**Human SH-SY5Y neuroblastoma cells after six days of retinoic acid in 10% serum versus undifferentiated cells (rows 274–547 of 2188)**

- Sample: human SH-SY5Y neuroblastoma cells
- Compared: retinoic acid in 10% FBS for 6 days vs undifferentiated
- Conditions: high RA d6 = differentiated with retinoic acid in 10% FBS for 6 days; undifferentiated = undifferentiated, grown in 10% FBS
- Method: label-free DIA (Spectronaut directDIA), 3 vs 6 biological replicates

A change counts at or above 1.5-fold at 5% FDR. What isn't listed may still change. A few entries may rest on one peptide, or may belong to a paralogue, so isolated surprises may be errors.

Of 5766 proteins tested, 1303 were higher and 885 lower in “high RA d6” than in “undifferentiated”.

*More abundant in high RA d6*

| gene | name | factor | replicates agreeing |
| --- | --- | --- | --- |
| TRAV12-3 | T cell receptor alpha variable 12-3 | 4.3× | 3/3 |
| DACH1 | Dachshund homolog 1 | 4.3× | 3/3 |
| CGREF1 | Cell growth regulator with EF hand domain protein 1 | 4.3× | 3/3 |
| OSTM1 | Osteopetrosis-associated transmembrane protein 1 | 4.2× | 3/3 |
| DKK1 | Dickkopf-related protein 1 | 4.2× | 3/3 |
| RMDN3 | Regulator of microtubule dynamics protein 3 | 4.2× | 3/3 |
| AGPAT5 | 1-acyl-sn-glycerol-3-phosphate acyltransferase epsilon | 4.2× | 3/3 |
| DMAC2L | ATP synthase subunit s, mitochondrial | 4.2× | 3/3 |
| APBB1 | Amyloid beta precursor protein binding family B member 1 | 4.2× | 3/3 |
| TFPI2 | Tissue factor pathway inhibitor 2 | 4.2× | 3/3 |
| FBLN1 | Fibulin-1 | 4.2× | 3/3 |
| ACADVL | Very long-chain specific acyl-CoA dehydrogenase, mitochondrial | 4.2× | 3/3 |
| TMEM214 | Transmembrane protein 214 | 4.2× | 3/3 |
| ASL | Argininosuccinate lyase | 4.2× | 3/3 |
| NDUFA4 | Cytochrome c oxidase subunit NDUFA4 | 4.2× | 3/3 |
| DCAKD | Dephospho-CoA kinase domain-containing protein | 4.1× | 3/3 |
| MOGS | Mannosyl-oligosaccharide glucosidase | 4.1× | 3/3 |
| GPR107 | Protein GPR107 | 4.1× | 3/3 |
| TRABD | TraB domain-containing protein | 4.1× | 3/3 |
| CELSR2 | Cadherin EGF LAG seven-pass G-type receptor 2 | 4.1× | 3/3 |
| SLC27A4 | Long-chain fatty acid transport protein 4 | 4.1× | 3/3 |
| MVP | Major vault protein | 4.1× | 3/3 |
| NME3 | Nucleoside diphosphate kinase 3 | 4.1× | 3/3 |
| MMP24OS | Protein MMP24OS | 4.1× | 3/3 |
| CNP | 2',3'-cyclic-nucleotide 3'-phosphodiesterase | 4.1× | 3/3 |
| IFI30 | Gamma-interferon-inducible lysosomal thiol reductase | 4.1× | 3/3 |
| JAK1 | Tyrosine-protein kinase JAK1 | 4.1× | 3/3 |
| PIGBOS1 | Protein PIGBOS1 | 4.1× | 3/3 |
| SGPL1 | Sphingosine-1-phosphate lyase 1 | 4× | 3/3 |
| SIAE | Sialate O-acetylesterase | 4× | 3/3 |
| RHOT1 | Mitochondrial Rho GTPase 1 | 4× | 3/3 |
| TIMM29 | Mitochondrial import inner membrane translocase subunit Tim29 | 4× | 3/3 |
| ADD3 | Gamma-adducin | 4× | 3/3 |
| MMGT1 | ER membrane protein complex subunit 5 | 4× | 3/3 |
| TP53I11 | Tumor protein p53-inducible protein 11 | 4× | 3/3 |
| FAM234A | Protein FAM234A | 4× | 3/3 |
| SLC18A3 | Vesicular acetylcholine transporter | 4× | 3/3 |
| OSBPL3 | Oxysterol-binding protein-related protein 3 | 4× | 3/3 |
| SEC11C | Signal peptidase complex catalytic subunit SEC11C | 4× | 3/3 |
| CNTNAP1 | Contactin-associated protein 1 | 4× | 3/3 |
| RFTN1 | Raftlin | 4× | 3/3 |
| LACTB | Serine beta-lactamase-like protein LACTB, mitochondrial | 4× | 3/3 |
| QSOX1 | Sulfhydryl oxidase 1 | 4× | 3/3 |
| ARHGAP36 | Rho GTPase-activating protein 36 | 3.9× | 3/3 |
| SNX19 | Sorting nexin-19 | 3.9× | 3/3 |
| PLAT | Tissue-type plasminogen activator | 3.9× | 3/3 |
| MBOAT7 | Membrane-bound acylglycerophosphatidylinositol O-acyltransferase MBOAT7 | 3.9× | 3/3 |
| LMAN1 | Protein ERGIC-53 | 3.9× | 3/3 |
| PRAF2 | PRA1 family protein 2 | 3.9× | 3/3 |
| IGFBP2 | Insulin-like growth factor-binding protein 2 | 3.9× | 3/3 |
| ICMT | Protein-S-isoprenylcysteine O-methyltransferase | 3.8× | 3/3 |
| RXRB | Retinoic acid receptor RXR-beta | 3.8× | 3/3 |
| TNFRSF10B | Tumor necrosis factor receptor superfamily member 10B | 3.8× | 3/3 |
| GDPD1 | Lysophospholipase D GDPD1 | 3.8× | 3/3 |
| STT3B | Dolichyl-diphosphooligosaccharide--protein glycosyltransferase subunit STT3B | 3.8× | 3/3 |
| SYNJ2BP | Synaptojanin-2-binding protein | 3.8× | 3/3 |
| ERLIN1 | Erlin-1 | 3.8× | 3/3 |
| NLGN3 | Neuroligin-3 | 3.8× | 3/3 |
| SRPRA | Signal recognition particle receptor subunit alpha | 3.8× | 3/3 |
| ZFPL1 | Zinc finger protein-like 1 | 3.8× | 3/3 |
| NCOA7 | Nuclear receptor coactivator 7 | 3.8× | 3/3 |
| PTRH1 | Peptidyl-tRNA hydrolase | 3.8× | 3/3 |
| ATP2B4 | Plasma membrane calcium-transporting ATPase 4 | 3.8× | 3/3 |
| PDZRN3 | E3 ubiquitin-protein ligase PDZRN3 | 3.7× | 3/3 |
| PARS2 | Probable proline--tRNA ligase, mitochondrial | 3.7× | 3/3 |
| NEBL | Nebulette | 3.7× | 3/3 |
| SLC25A1 | Tricarboxylate transport protein, mitochondrial | 3.7× | 3/3 |
| CD99L2 | CD99 antigen-like protein 2 | 3.7× | 3/3 |
| BAZ2A | Bromodomain adjacent to zinc finger domain protein 2A | 3.7× | 3/3 |
| GXYLT1 | Glucoside xylosyltransferase 1 | 3.7× | 3/3 |
| GHDC | GH3 domain-containing protein | 3.7× | 3/3 |
| SLC17A5 | Sialin | 3.7× | 3/3 |
| CHCHD6 | MICOS complex subunit MIC25 | 3.7× | 3/3 |
| CISD2 | CDGSH iron-sulfur domain-containing protein 2 | 3.7× | 3/3 |
| RMDN2 | Regulator of microtubule dynamics protein 2 | 3.6× | 3/3 |
| EMC3 | ER membrane protein complex subunit 3 | 3.6× | 3/3 |
| SMIM7 | Small integral membrane protein 7 | 3.6× | 3/3 |
| MCFD2 | Multiple coagulation factor deficiency protein 2 | 3.6× | 3/3 |
| ADAM9 | Disintegrin and metalloproteinase domain-containing protein 9 | 3.6× | 3/3 |
| ATL3 | Atlastin-3 | 3.6× | 3/3 |
| GOSR1 | Golgi SNAP receptor complex member 1 | 3.6× | 3/3 |
| CNTFR | Ciliary neurotrophic factor receptor subunit alpha | 3.6× | 3/3 |
| ARMCX1 | Armadillo repeat-containing X-linked protein 1 | 3.6× | 3/3 |
| CPT1A | Carnitine O-palmitoyltransferase 1, liver isoform | 3.6× | 3/3 |
| SLC25A10 | Mitochondrial dicarboxylate carrier | 3.6× | 3/3 |
| SORCS1 | VPS10 domain-containing receptor SorCS1 | 3.6× | 3/3 |
| COL4A2 | Collagen alpha-2(IV) chain | 3.6× | 3/3 |
| SEMA3C | Semaphorin-3C | 3.6× | 3/3 |
| TBL2 | Transducin beta-like protein 2 | 3.6× | 3/3 |
| ABCB1 | ATP-dependent translocase ABCB1 | 3.6× | 3/3 |
| TECR | Very-long-chain enoyl-CoA reductase | 3.6× | 3/3 |
| CEBPZOS | Protein CEBPZOS | 3.6× | 3/3 |
| TIMMDC1 | Complex I assembly factor TIMMDC1, mitochondrial | 3.6× | 3/3 |
| TMEM87B | Transmembrane protein 87B | 3.5× | 3/3 |
| L1CAM | Neural cell adhesion molecule L1 | 3.5× | 3/3 |
| PDIA5 | Protein disulfide-isomerase A5 | 3.5× | 3/3 |
| CISD1 | CDGSH iron-sulfur domain-containing protein 1 | 3.5× | 3/3 |
| MOXD1 | DBH-like monooxygenase protein 1 | 3.5× | 3/3 |
| SLC25A4 | ADP/ATP translocase 1 | 3.5× | 3/3 |
| GNA14 | Guanine nucleotide-binding protein subunit alpha-14 | 3.5× | 3/3 |
| CEP112 | Centrosomal protein of 112 kDa | 3.5× | 3/3 |
| DPM1 | Dolichol-phosphate mannosyltransferase subunit 1 | 3.5× | 3/3 |
| ROMO1 | Reactive oxygen species modulator 1 | 3.5× | 3/3 |
| GNA12 | Guanine nucleotide-binding protein subunit alpha-12 | 3.5× | 3/3 |
| RUSF1 | RUS family member 1 | 3.5× | 3/3 |
| SLC23A2 | Solute carrier family 23 member 2 | 3.5× | 3/3 |
| SEC61A1 | Protein transport protein Sec61 subunit alpha isoform 1 | 3.5× | 3/3 |
| VKORC1 | Vitamin K epoxide reductase complex subunit 1 | 3.4× | 3/3 |
| RAB8B | Ras-related protein Rab-8B | 3.4× | 3/3 |
| RRBP1 | Ribosome-binding protein 1 | 3.4× | 3/3 |
| ARSA | Arylsulfatase A | 3.4× | 3/3 |
| TIMP2 | Metalloproteinase inhibitor 2 | 3.4× | 3/3 |
| PCSK1N | ProSAAS | 3.4× | 3/3 |
| CLPTM1 | Putative lipid scramblase CLPTM1 | 3.4× | 3/3 |
| XXYLT1 | Xyloside xylosyltransferase 1 | 3.4× | 3/3 |
| SCARF2 | Scavenger receptor class F member 2 | 3.4× | 3/3 |
| RDH11 | Retinol dehydrogenase 11 | 3.4× | 3/3 |
| SMPD4 | Sphingomyelin phosphodiesterase 4 | 3.4× | 3/3 |
| SLC39A6 | Zinc transporter ZIP6 | 3.3× | 3/3 |
| TMTC3 | Protein O-mannosyl-transferase TMTC3 | 3.3× | 3/3 |
| NRAS | GTPase NRas | 3.3× | 3/3 |
| CKAP4 | Cytoskeleton-associated protein 4 | 3.3× | 3/3 |
| LNPK | Endoplasmic reticulum junction formation protein lunapark | 3.3× | 3/3 |
| MLEC | Malectin | 3.3× | 3/3 |
| TRAPPC5 | Trafficking protein particle complex subunit 5 | 3.3× | 3/3 |
| OGDHL | 2-oxoglutarate dehydrogenase-like, mitochondrial | 3.3× | 3/3 |
| FDXR | NADPH:adrenodoxin oxidoreductase, mitochondrial | 3.3× | 3/3 |
| ALK | ALK tyrosine kinase receptor | 3.3× | 3/3 |
| CRAT | Carnitine O-acetyltransferase | 3.3× | 3/3 |
| ARMC10 | Armadillo repeat-containing protein 10 | 3.3× | 3/3 |
| ITGAV | Integrin alpha-V | 3.3× | 3/3 |
| EXD2 | Exonuclease 3'-5' domain-containing protein 2 | 3.3× | 3/3 |
| PLCD1 | 1-phosphatidylinositol 4,5-bisphosphate phosphodiesterase delta-1 | 3.3× | 3/3 |
| SLC25A5 | ADP/ATP translocase 2 | 3.3× | 3/3 |
| CRELD2 | Protein disulfide isomerase CRELD2 | 3.3× | 3/3 |
| FAM3C | Protein FAM3C | 3.3× | 3/3 |
| GDAP1 | Ganglioside-induced differentiation-associated protein 1 | 3.3× | 3/3 |

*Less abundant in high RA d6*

| gene | description | factor | replicates agreeing |
| --- | --- | --- | --- |
| RPS28 | Small ribosomal subunit protein eS28 | 2.2× | 3/3 |
| HSPBP1 | Hsp70-binding protein 1 | 2.2× | 3/3 |
| CBFB | Core-binding factor subunit beta | 2.2× | 3/3 |
| LUC7L | Putative RNA-binding protein Luc7-like 1 | 2.2× | 3/3 |
| RPS25 | Small ribosomal subunit protein eS25 | 2.2× | 3/3 |
| CDK4 | Cyclin-dependent kinase 4 | 2.2× | 3/3 |
| DCTPP1 | dCTP pyrophosphatase 1 | 2.2× | 3/3 |
| CDK1 | Cyclin-dependent kinase 1 | 2.2× | 3/3 |
| PNMA1 | Paraneoplastic antigen Ma1 | 2.2× | 3/3 |
| UBR7 | Putative E3 ubiquitin-protein ligase UBR7 | 2.2× | 3/3 |
| H1-2 | Histone H1.2 | 2.2× | 3/3 |
| EIF3I | Eukaryotic translation initiation factor 3 subunit I | 2.2× | 3/3 |
| PTPRB | Receptor-type tyrosine-protein phosphatase beta | 2.2× | 3/3 |
| RWDD4 | RWD domain-containing protein 4 | 2.2× | 3/3 |
| ANP32B | Acidic leucine-rich nuclear phosphoprotein 32 family member B | 2.2× | 3/3 |
| PPM1G | Protein phosphatase 1G | 2.2× | 3/3 |
| MAK16 | Protein MAK16 homolog | 2.2× | 3/3 |
| NUCKS1 | Nuclear ubiquitous casein and cyclin-dependent kinase substrate 1 | 2.2× | 3/3 |
| KTI12 | Protein KTI12 homolog | 2.2× | 3/3 |
| PPIL4 | Peptidyl-prolyl cis-trans isomerase-like 4 | 2.2× | 3/3 |
| PFAS | Phosphoribosylformylglycinamidine synthase | 2.2× | 3/3 |
| AIP | AH receptor-interacting protein | 2.2× | 3/3 |
| IRF2BP2 | Interferon regulatory factor 2-binding protein 2 | 2.2× | 3/3 |
| PSMG1 | Proteasome assembly chaperone 1 | 2.2× | 3/3 |
| IPO4 | Importin-4 | 2.2× | 3/3 |
| EIF3C | Eukaryotic translation initiation factor 3 subunit C | 2.2× | 3/3 |
| RLIG1 | RNA ligase 1 | 2.2× | 3/3 |
| BID | BH3-interacting domain death agonist | 2.1× | 3/3 |
| SRSF6 | Serine/arginine-rich splicing factor 6 | 2.1× | 3/3 |
| PDLIM1 | PDZ and LIM domain protein 1 | 2.1× | 3/3 |
| TLE1 | Transducin-like enhancer protein 1 | 2.1× | 3/3 |
| AIRIM | AFG2-interacting ribosome maturation factor | 2.1× | 3/3 |
| CNBP | CCHC-type zinc finger nucleic acid binding protein | 2.1× | 3/3 |
| MAN1A1 | Mannosyl-oligosaccharide 1,2-alpha-mannosidase IA | 2.1× | 3/3 |
| TXNL4B | Thioredoxin-like protein 4B | 2.1× | 3/3 |
| UBE2C | Ubiquitin-conjugating enzyme E2 C | 2.1× | 3/3 |
| NCDN | Neurochondrin | 2.1× | 3/3 |
| MCMBP | Mini-chromosome maintenance complex-binding protein | 2.1× | 3/3 |
| MAT2B | Methionine adenosyltransferase 2 subunit beta | 2.1× | 3/3 |
| GART | Trifunctional purine biosynthetic protein adenosine-3 | 2.1× | 3/3 |
| TJP2 | Tight junction protein 2 | 2.1× | 3/3 |
| EIF5A | Eukaryotic translation initiation factor 5A-1 | 2.1× | 3/3 |
| GPATCH11 | G patch domain-containing protein 11 | 2.1× | 3/3 |
| THBS1 | Thrombospondin-1 | 2.1× | 3/3 |
| RPS8 | Small ribosomal subunit protein eS8 | 2.1× | 3/3 |
| RPL37 | Large ribosomal subunit protein eL37 | 2.1× | 3/3 |
| PRKAR1A | cAMP-dependent protein kinase type I-alpha regulatory subunit | 2.1× | 3/3 |
| LIMD2 | LIM domain-containing protein 2 | 2.1× | 3/3 |
| H1-5 | Histone H1.5 | 2.1× | 3/3 |
| DTL | Denticleless protein homolog | 2.1× | 3/3 |
| ADSS2 | Adenylosuccinate synthetase isozyme 2 | 2.1× | 3/3 |
| RANBP1 | Ran-specific GTPase-activating protein | 2.1× | 3/3 |
| YARS1 | Tyrosine--tRNA ligase, cytoplasmic | 2.1× | 3/3 |
| RPS18 | Small ribosomal subunit protein uS13 | 2.1× | 3/3 |
| CCDC86 | Coiled-coil domain-containing protein 86 | 2.1× | 3/3 |
| DUS3L | tRNA-dihydrouridine(47) synthase [NAD(P)(+)]-like | 2.1× | 3/3 |
| METTL1 | tRNA (guanine-N(7)-)-methyltransferase | 2.1× | 3/3 |
| MTHFD1 | C-1-tetrahydrofolate synthase, cytoplasmic | 2.1× | 3/3 |
| JMJD6 | Bifunctional arginine demethylase and lysyl-hydroxylase JMJD6 | 2.1× | 3/3 |
| TTC27 | Tetratricopeptide repeat protein 27 | 2.1× | 3/3 |
| UBE2E2 | Ubiquitin-conjugating enzyme E2 E2 | 2.1× | 3/3 |
| LUC7L3 | Luc7-like protein 3 | 2.1× | 3/3 |
| AKT1S1 | Proline-rich AKT1 substrate 1 | 2.1× | 3/3 |
| DDX18 | ATP-dependent RNA helicase DDX18 | 2.1× | 3/3 |
| ZNF330 | Zinc finger protein 330 | 2.1× | 3/3 |
| ANKRD44 | Serine/threonine-protein phosphatase 6 regulatory ankyrin repeat subunit B | 2.1× | 3/3 |
| REPIN1 | DNA-binding protein REPIN1 | 2.1× | 3/3 |
| BTF3 | Transcription factor BTF3 | 2.1× | 3/3 |
| PNMA2 | Paraneoplastic antigen Ma2 | 2.1× | 3/3 |
| PSME3IP1 | PSME3-interacting protein | 2.1× | 3/3 |
| NUDT10 | Diphosphoinositol polyphosphate phosphohydrolase 3-alpha | 2.1× | 3/3 |
| C9orf78 | Splicing factor C9orf78 | 2.1× | 3/3 |
| SMARCAD1 | SWI/SNF-related matrix-associated actin-dependent regulator of chromatin subfamily A containing DEAD/H box 1 | 2.1× | 3/3 |
| NKAPL/NKAP | NKAP-like protein | 2.1× | 3/3 |
| EIF4B | Eukaryotic translation initiation factor 4B | 2.1× | 3/3 |
| TSEN15 | tRNA-splicing endonuclease subunit Sen15 | 2.1× | 3/3 |
| NIFK | MKI67 FHA domain-interacting nucleolar phosphoprotein | 2.1× | 3/3 |
| DHFR | Dihydrofolate reductase | 2.1× | 3/3 |
| POLA2 | DNA polymerase alpha subunit B | 2× | 3/3 |
| PFDN6 | Prefoldin subunit 6 | 2× | 3/3 |
| MKRN2 | E3 ubiquitin-protein ligase makorin-2 | 2× | 3/3 |
| STMN1 | Stathmin | 2× | 3/3 |
| RPL8 | Large ribosomal subunit protein uL2 | 2× | 3/3 |
| SMN1 | Survival motor neuron protein | 2× | 3/3 |
| RPS29 | Small ribosomal subunit protein uS14 | 2× | 3/3 |
| PPP2R1B | Serine/threonine-protein phosphatase 2A 65 kDa regulatory subunit A beta isoform | 2× | 3/3 |
| FHL1 | Four and a half LIM domains protein 1 | 2× | 3/3 |
| URM1 | Ubiquitin-related modifier 1 | 2× | 3/3 |
| KIF15 | Kinesin-like protein KIF15 | 2× | 3/3 |
| GRK3 | G protein-coupled receptor kinase 3 | 2× | 3/3 |
| NAP1L1 | Nucleosome assembly protein 1-like 1 | 2× | 3/3 |
| KCTD1 | BTB/POZ domain-containing protein KCTD1 | 2× | 3/3 |
| RPL36 | Large ribosomal subunit protein eL36 | 2× | 3/3 |
| DBR1 | Lariat debranching enzyme | 2× | 3/3 |
| ASB3 | Ankyrin repeat and SOCS box protein 3 | 2× | 3/3 |
| PDAP1 | 28 kDa heat- and acid-stable phosphoprotein | 2× | 3/3 |
| CTPS1 | CTP synthase 1 | 2× | 3/3 |
| GLRX3 | Glutaredoxin-3 | 2× | 3/3 |
| TDP1 | Tyrosyl-DNA phosphodiesterase 1 | 2× | 3/3 |
| SET | Protein SET | 2× | 3/3 |
| RPS13 | Small ribosomal subunit protein uS15 | 2× | 3/3 |
| FEV | Protein FEV | 2× | 3/3 |
| CIAPIN1 | Anamorsin | 2× | 3/3 |
| LUC7L2 | Putative RNA-binding protein Luc7-like 2 | 2× | 3/3 |
| CTDP1 | RNA polymerase II subunit A C-terminal domain phosphatase | 2× | 3/3 |
| TSC22D1 | TSC22 domain family protein 1 | 2× | 3/3 |
| PUS7 | Pseudouridylate synthase 7 homolog | 2× | 3/3 |
| PPAT | Amidophosphoribosyltransferase | 2× | 3/3 |
| RPL36AL | Ribosomal protein eL42-like | 2× | 3/3 |
| ZNF732/ZNF595 | Zinc finger protein 732 | 2× | 3/3 |
| SPAG7 | Sperm-associated antigen 7 | 2× | 3/3 |
| DNAJC7 | DnaJ homolog subfamily C member 7 | 2× | 3/3 |
| CDC123 | Translation initiation factor eIF2 assembly protein | 2× | 3/3 |
| FOXK1 | Forkhead box protein K1 | 2× | 3/3 |
| UBE2R2 | Ubiquitin-conjugating enzyme E2 R2 | 2× | 3/3 |
| TRIR | Telomerase RNA component interacting RNase | 2× | 3/3 |
| GEMIN6 | Gem-associated protein 6 | 2× | 3/3 |
| GINS4 | DNA replication complex GINS protein SLD5 | 2× | 3/3 |
| ACP1 | Low molecular weight phosphotyrosine protein phosphatase | 2× | 3/3 |
| AARSD1 | Alanyl-tRNA editing protein Aarsd1 | 2× | 3/3 |
| SRSF2 | Serine/arginine-rich splicing factor 2 | 2× | 3/3 |
| PDCD5 | Programmed cell death protein 5 | 2× | 3/3 |
| BZW2 | eIF5-mimic protein 1 | 2× | 3/3 |
| PMS2 | Mismatch repair endonuclease PMS2 | 2× | 3/3 |
| RPS3A | Small ribosomal subunit protein eS1 | 2× | 3/3 |
| AASDHPPT | L-aminoadipate-semialdehyde dehydrogenase-phosphopantetheinyl transferase | 2× | 3/3 |
| RPS19 | Small ribosomal subunit protein eS19 | 2× | 3/3 |
| CAPRIN1 | Caprin-1 | 2× | 3/3 |
| RPL38 | Large ribosomal subunit protein eL38 | 2× | 3/3 |
| GSE1 | Genetic suppressor element 1 | 2× | 3/3 |
| AAMP | Angio-associated migratory cell protein | 2× | 3/3 |
| UBE2K | Ubiquitin-conjugating enzyme E2 K | 2× | 3/3 |
| CCDC25 | Coiled-coil domain-containing protein 25 | 2× | 3/3 |
| RPL36A | Large ribosomal subunit protein eL42 | 2× | 3/3 |
| KLHL42 | Kelch-like protein 42 | 2× | 3/3 |
| DDX46 | Probable ATP-dependent RNA helicase DDX46 | 2× | 3/3 |
| RPS17 | Small ribosomal subunit protein eS17 | 2× | 3/3 |